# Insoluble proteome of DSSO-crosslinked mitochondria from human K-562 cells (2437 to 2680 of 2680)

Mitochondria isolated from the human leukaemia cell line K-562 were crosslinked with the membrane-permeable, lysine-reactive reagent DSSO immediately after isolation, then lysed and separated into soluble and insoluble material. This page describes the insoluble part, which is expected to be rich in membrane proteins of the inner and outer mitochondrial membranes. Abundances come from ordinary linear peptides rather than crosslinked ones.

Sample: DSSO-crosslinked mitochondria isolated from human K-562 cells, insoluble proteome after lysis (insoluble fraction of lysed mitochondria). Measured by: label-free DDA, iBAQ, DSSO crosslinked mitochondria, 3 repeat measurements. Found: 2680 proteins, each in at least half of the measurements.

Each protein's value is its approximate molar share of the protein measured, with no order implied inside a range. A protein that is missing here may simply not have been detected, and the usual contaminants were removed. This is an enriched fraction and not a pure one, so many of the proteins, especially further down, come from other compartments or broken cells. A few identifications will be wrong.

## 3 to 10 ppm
* ABHD10
* ACADS
* ACTN1
* ADAM9
* ADAMTSL4
* ADD2
* AGL
* AKR7A2
* ALG6
* ANKLE2
* ANO6
* ARRB1
* ATP13A2
* ATP13A3
* ATP7B
* B4GAT1
* C2CD2L
* CALCOCO2
* CAMKV
* CKAP4
* CMIP
* COASY
* COL15A1
* CSDE1
* CSE1L
* CSNK1G1
* CYP2S1
* DAB2
* DAGLB
* DCUN1D3
* DDX21/DDX50
* DDX46
* DHX15
* DNAJC14
* DNPEP
* DOCK11
* EFTUD2
* EIF4G2
* EXT2
* FAM234B
* FARS2
* FASTKD3
* FASTKD5
* FURIN
* FYN
* GALNT10/GALNTL6
* GCN1
* GDAP2
* GDE1
* GPAT3
* GPS1
* GRPEL2
* GTPBP6
* HARS1
* HDLBP
* HERC2
* HNRNPR
* HSPG2
* HUWE1
* IDE
* IGF1R
* ITCH
* ITPRID2
* KCNH2
* KIF1A
* LAMC1
* LEMD3
* LLGL2
* LMTK2
* LRFN1
* LUC7L3
* MACF1
* MAP4
* MCM7
* METTL17
* MGME1
* MICAL2
* MINK1
* MT-ND5
* MTO1
* NAA15/NAA16
* NAGPA
* NARS1
* NDUFAF5
* NHSL3
* NME6
* NMT1
* NOMO1
* NSUN2
* NUMA1
* NUP133
* NUP214
* NUP88
* PCCA
* PDPR
* PIGN
* PODXL2
* POMGNT1
* PPM1F
* PPP2R2A
* PSMD1
* PSMD2
* PSMD3
* PWP1
* RAI14
* RHOBTB3
* RRM1
* SEPTIN6
* SF3B3
* SLC25A36
* SLC4A2
* SMPDL3B
* SNX9
* SORD
* SREBF2/SREBF1
* SRP54
* SRRM2
* STAM
* STXBP5
* TAOK2
* THNSL1
* TMEM201
* TMEM259
* TMLHE
* TOP1/TOP1MT
* TRNT1
* TSG101
* TTC13
* TXNDC15
* UBA1
* UBAC1
* VPS16
* WWP2

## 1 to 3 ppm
* ABL1/ABL2
* ADGRG6
* ADGRL1
* AFG1L
* AGRN
* ANK1
* AP1G1
* AP3D1
* ATP11A
* BAG6
* BMP2K
* C2CD5
* CDS2
* CEP152
* CHPF2
* CIT
* CLEC16A
* CLN3
* COPG2
* CUL3
* D2HGDH
* DAG1
* DNAJC13
* DNM1L
* DPY19L3
* DSC2
* EDC3
* EDEM1
* ERMAP
* FASTKD1
* FNDC3A
* FOXRED2
* FRY/FRYL
* GET3
* GIT1/GIT2
* GTPBP3
* GUF1
* ICAM5
* IPO4
* IPO7
* IQANK1
* ITPR1
* ITSN2/ITSN1
* LGALS3BP
* MAN2A2
* MCM2
* MGRN1
* MUC1
* MYCBP2
* MYO18A
* MYO5C
* NEDD4L/NEDD4
* NOP56
* NOTCH1
* NTRK1
* NUP205
* NUP85
* OSBP
* PCNT
* PFAS
* PGM3
* PIGO
* PLAA
* POFUT2
* POLG
* POLG2
* PPP5C
* PRC1
* PREPL
* PRRC2C
* PRTG
* PTPRG
* PTPRJ
* QARS1
* QTRT1
* RNPEP
* SCAP
* SEC31A
* SRGAP2/SRGAP1/SRGAP2C/…
* STIM2
* SUPT16H
* TLR5
* TOP2A
* TRIT1
* TRMT61B
* TTC17
* USO1
* USP15
* USP5
* USP7
* VARS2
* XPO5

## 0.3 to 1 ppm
* ANKHD1
* CKAP5
* DCTN1
* DMD
* DST
* EEA1
* EFCAB14
* LARP1
* MTOR
* NF1
* PCM1
* RANBP2
* RPTOR
* SNRNP200
* USP24
* VPS13A
* VWA8

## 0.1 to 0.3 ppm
* VPS13C

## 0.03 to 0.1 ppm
* TTN